Transcription factor Sp3 (Sp3) in Mus musculus

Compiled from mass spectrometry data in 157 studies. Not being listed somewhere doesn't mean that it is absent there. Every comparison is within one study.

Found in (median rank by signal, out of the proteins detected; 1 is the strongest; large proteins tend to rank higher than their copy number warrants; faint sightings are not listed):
* blood myeloid cells; rank 740 of 6000 (1 study)
* mammary xenograft tumor (Homo sapiens with Mus musculus); rank 1600 of 8100 (1 study)
* bone marrow inflammatory monocytes; rank 1600 of 6700 (1 study)
* CD4+ T cells; rank 2300 of 7100 (7 studies, 1500 to 3400)
* bone marrow monocytes; rank 1800 of 4100 (1 study)
* intestinal epithelial cells; rank 2500 of 7300 (1 study)
* lung tumor; rank 2100 of 4400 (1 study)
* glomerulus; rank 2300 of 5200 (2 studies, 2100 to 2500)
* glomerular endothelial cells; rank 2100 of 4000 (1 study)
* Hepa 1-6 cells; rank 2300 of 4500 (1 study)
* naive CD8+ T cells; rank 2300 of 4700 (2 studies, 2000 to 2600)
* spinal cord macrophages; rank 3100 of 8400 (1 study)
* bone marrow pro/pre-B cells; rank 2200 of 4200 (1 study)
* naive CD4+ T cells; rank 1900 of 3100 (1 study)
* peritoneal macrophages; rank 2800 of 6800 (1 study)
* BV-2 cells; rank 2900 of 7100 (2 studies, 1900 to 3900)
* microglia; rank 2900 of 7000 (5 studies, 1200 to 3900)
* CD8+ T cells; rank 2600 of 5500 (6 studies, 2200 to 4200)
* spleen B cells; rank 2700 of 5900 (2 studies, 2500 to 2900)
* spinal cord stem cell cultures; rank 3100 of 7700 (1 study)
* marginal zone B cells; rank 2500 of 4900 (1 study)
* splenic marginal zone B cells; rank 2500 of 4900 (1 study)
* lineage-negative bone marrow cells; rank 2300 of 4000 (1 study)
* B cells; rank 3100 of 6800 (2 studies, 2000 to 4200)
* liver-recruited macrophages; rank 2500 of 4600 (1 study)
* hematopoietic progenitor cells; rank 3100 of 6600 (1 study)
* GT1-7 cells; rank 2500 of 4200 (1 study)
* mIMCD-3 cells; rank 2600 of 4700 (1 study)
* AML cells; rank 2900 of 5600 (1 study)
* pancreatic epithelial cells; rank 2800 of 5400 (1 study)
* preMegE bone marrow progenitors; rank 2600 of 4200 (1 study)
* retinal progenitor cells; rank 2700 of 4700 (1 study)
* induced regulatory T cells; rank 2500 of 3800 (1 study)
* embryonic stem cells; rank 3300 of 6800 (7 studies, 2000 to 4700)
* T cells; rank 3200 of 6100 (3 studies, 2400 to 3800)
* liver; rank 3300 of 6500 (5 studies, 1500 to 5000)
* natural killer cells; rank 2800 of 4600 (2 studies, 2700 to 2800)
* small cell lung cancer cells; rank 3100 of 5700 (1 study)
* Hoxb8-derived neutrophils; rank 2600 of 3900 (1 study)
* KP-1 cells; rank 2500 of 3600 (1 study)
* skin; rank 3100 of 5500 (2 studies, 540 to 5700)
* liver sinusoidal endothelial cells; rank 3400 of 6500 (1 study)
* liver endothelial cells; rank 2700 of 4100 (1 study)
* NSC-34 cells; rank 3400 of 6300 (1 study)
* Ba/F3 cells; rank 3100 of 5300 (2 studies, 2900 to 3300)
* IMG microglial cells; rank 3800 of 7700 (2 studies, 2800 to 4700)
* pancreatic cancer cells; rank 3600 of 7100 (1 study)
* brain endothelial cells; rank 3400 of 6400 (2 studies, 2700 to 4200)
* neuroblastoma tumor; rank 3900 of 8200 (2 studies, 3800 to 4000)
* cultured microglia; rank 3700 of 7000 (1 study)
* ovary; rank 3900 of 7900 (1 study)
* embryo head; rank 3800 of 7400 (1 study)
* primary myoblasts; rank 2800 of 4100 (1 study)
* Neuro-2a cells; rank 3800 of 7200 (2 studies, 2800 to 4800)
* forebrain; rank 3900 of 7600 (1 study)
* colon epithelial cells; rank 3100 of 4700 (2 studies, 2900 to 3200)
* femur; rank 3600 of 6200 (1 study)
* neural stem cells; rank 3500 of 6000 (2 studies, 2000 to 5000)
* blood progenitor cells; rank 4100 of 8300 (1 study)
* Hoxb8 progenitor cells; rank 3200 of 4800 (1 study)
* splenic red pulp macrophages; rank 3700 of 6400 (1 study)
* lung; rank 3900 of 7100 (4 studies, 2300 to 6100)
* retina; rank 3600 of 6100 (2 studies, 2800 to 4400)
* MH22a cells; rank 3700 of 6300 (1 study)
* fibroblasts; rank 3200 of 4800 (1 study)
* MutuDC cells; rank 3800 of 6400 (1 study)
* cortical GFP-negative cells; rank 3200 of 4700 (1 study)
* forearm bone; rank 3800 of 6400 (1 study)
* pelvis; rank 3700 of 6100 (1 study)
* muscle stem cells; rank 3600 of 5800 (2 studies, 2900 to 4400)
* lymph node T cells; rank 4000 of 7000 (1 study)
* N9 microglia; rank 3900 of 6300 (1 study)
* B16-F10 cells; rank 4200 of 7400 (1 study)
* J774A.1 cells; rank 3900 of 5900 (1 study)
* posterior presomitic mesoderm; rank 4400 of 7400 (1 study)
* kidney; rank 4200 of 6800 (1 study)
* ML-1 cells; rank 4300 of 7000 (1 study)
* bone marrow-derived macrophages; rank 4100 of 6500 (3 studies, 3800 to 4600)
* immortalized bone marrow-derived macrophages; rank 3900 of 5700 (2 studies, 3500 to 4300)
* Th17 cells; rank 4000 of 6000 (1 study)
* podocytes; rank 4500 of 7400 (1 study)
* thymus; rank 4600 of 7900 (2 studies, 4500 to 4700)
* mast cells; rank 4200 of 6600 (1 study)
* kidney tubules; rank 4200 of 6600 (1 study)
* activated B cells; rank 4600 of 7800 (2 studies, 4100 to 5100)
* glomeruli; rank 5200 of 9700 (1 study)
* spleen; rank 4700 of 7900 (6 studies, 1700 to 5800)
* colon epithelium (Mus musculus with Citrobacter rodentium); rank 4200 of 6300 (1 study)
* anterior presomitic mesoderm; rank 4700 of 7500 (1 study)
* cortical astrocytes; rank 4400 of 6500 (1 study)
* pancreas; rank 4700 of 7400 (2 studies, 4400 to 5000)
* cytotoxic T cells; rank 4500 of 6700 (4 studies, 3600 to 4700)
* spermatocytes; rank 4600 of 7000 (1 study)
* kidney glomerulus; rank 5200 of 8800 (1 study)
* somites; rank 4800 of 7500 (1 study)
* hepatocytes; rank 4700 of 7100 (2 studies, 4300 to 5100)
* NIH-3T3 cells; rank 4700 of 6800 (1 study)
* Th2 cells; rank 4900 of 7200 (1 study)
* hepatoma cells; rank 5600 of 8600 (1 study)
* embryonic fibroblasts; rank 5400 of 7700 (7 studies, 3600 to 6300)

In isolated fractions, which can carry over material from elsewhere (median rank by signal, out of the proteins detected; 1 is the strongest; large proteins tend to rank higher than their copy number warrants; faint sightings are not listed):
* embryonic stem cells, nucleus; rank 980 of 6700 (1 study)
* C2C12 cells, nucleus; rank 1700 of 5800 (1 study)
* embryonic stem cells, chromatin; rank 2100 of 7900 (1 study)

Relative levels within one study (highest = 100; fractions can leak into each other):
* microglia 100, BV-2 cells 9, cultured microglia 9
* fractions of neural stem cells: nucleus 100, whole 12, cytosol 7

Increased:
* CYLD-deficient vs wild-type, day 4 of reprogramming [mouse embryonic fibroblasts and early iPSC colonies during reprogramming with Yamanaka factors]: 1.8-fold (n=3)
* high-fat diet-induced obesity vs chow-fed control [inguinal white adipose tissue of adult male C57BL/6J mice]: 3.9-fold (n=5)
* BSO for 14 h vs untreated, in Txnrd1 knockout cells [mouse Pfa1 cells]: quantified only in Txnrd1 ko + BSO 14 h (n=5)

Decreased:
* LPS + IL-4 stimulation vs naive [primary B cells from mouse lymph nodes, activated in culture]: 1.6-fold (n=3)
* LPS and IL-4 (24 h) vs naive [CD19+ B cells sorted from lymph nodes of adult C57BL/6 mice]: 1.9-fold (n=3)
* anti-IgM (40 h) vs naive [B cells purified from lymph nodes of adult C57BL/6 mice]: 1.9-fold (n=3)
* anti-IgM + anti-CD40 (40 h) vs naive [B cells purified from lymph nodes of adult C57BL/6 mice]: 2.4-fold (n=3)
* anti-IgM + anti-CD40 + IL-4 (40 h) vs naive [B cells purified from lymph nodes of adult C57BL/6 mice]: 1.8-fold (n=3)
* leukemia with heterozygous mutant IL7R vs control pro/pre-B cells [sorted CD45-intermediate B220-intermediate IgM-negative pro- and pre-B cell precursors from bone marrow of mice]: 2-fold (n=3)
* leukemia with homozygous mutant IL7R vs control pro/pre-B cells [sorted CD45-intermediate B220-intermediate IgM-negative pro- and pre-B cell precursors from bone marrow of mice]: 2-fold (n=3)
* 4 weeks vs 1 week of age [brain of C57BL/6J mice]: 1.7-fold (n=9)
* CD3/CD28 activation for 24 h vs non-stimulated, empty vector [primary CD4+ T cells from mice transduced with an empty vector]: 1.5-fold (n=4)
* CD3/CD28 activation for 48 h vs non-stimulated, empty vector [primary CD4+ T cells from mice transduced with an empty vector]: 1.7-fold (n=4)
* CD3/CD28 stimulation for 48 h vs not stimulated, Foxk1 knockout [CD8+ T cells from wild-type mice]: 1.6-fold (n=4)
* wild-type C. rodentium-attached cells (6 dpi) vs uninfected [EpCAM+ colonic epithelial cells sorted from distal colon of C57BL/6 mice]: 1.6-fold (n=3)
* CRM12 C. rodentium-attached cells (6 dpi) vs uninfected [EpCAM+ colonic epithelial cells sorted from distal colon of C57BL/6 mice]: 1.6-fold (n=3)
* Mycobacterium tuberculosis infection (MOI 5, 24 h) vs uninfected [J774.2 mouse macrophage cells]: 2.1-fold (n=3)
* 4 weeks vs 1 week of age [kidney of C57BL/6J mice]: 1.9-fold (n=10)
* 32 °C vs 37 °C, both in 350 mOsm/l medium [quiescent primary lung fibroblasts from mice, grown to confluence in culture]: 1.3-fold (n=2)
* Ndufs4 knockout vs non-targeting control [allograft tumors of mouse melanoma cells grown in C57BL/6 mice]: 1.5-fold (n=4)
* APP NL-G-F knock-in vs wild type, 12 months old [CD11b-positive microglia isolated from cerebrum of mice]: 4.8-fold (n=3)
* 24 h activation with anti-CD3/CD28 vs resting, young mice [naive CD4+ T cells purified from spleens of mice]: 1.8-fold (n=3)
* 24 h 2D culture of primary hepatocytes vs whole liver [primary hepatocytes isolated from liver of adult male C57BL/6NTac mice and 2D-cultured vs liver of adult male C57BL/6NTac mice]: 2.9-fold (n=8)
* zygotene vs leptotene spermatocytes [sorted male germ cells from mouse testis]: 2.9-fold (n=3)

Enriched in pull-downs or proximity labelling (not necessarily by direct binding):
* TUBA4A pull-down vs GFP alone [affinity pull-downs from cultured mouse cells]: 5.5-fold (n=8)

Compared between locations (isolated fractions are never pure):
* nucleus vs whole cell input [mouse neural stem cells]: 8.4-fold higher (n=4)
* nucleus vs cytosol [mouse neural stem cells]: 14-fold higher (n=4)
* podocytes vs endothelial cells [Mus musculus]: 2.5-fold lower (n=5)
* preCFU-E vs preMegE, both wild type [Mus musculus]: 2-fold lower (n=3)
* outer nuclear layer vs photoreceptor segments, in control mice [Mus musculus]: quantified only in ONL control (n=6)

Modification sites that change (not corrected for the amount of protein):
* S565 phosphorylation (O70494): 450 mOsm/l medium vs 350 mOsm/l control, both at 37 °C [quiescent primary lung fibroblasts from mice, grown to confluence in culture]: 1.3-fold lower (n=2)
* S72 phosphorylation (O70494): Ybx1 shRNA knockdown vs non-targeting shRNA [mouse Ba/F3 pro-B cells expressing JAK2 V617F]: 1.6-fold lower (n=4)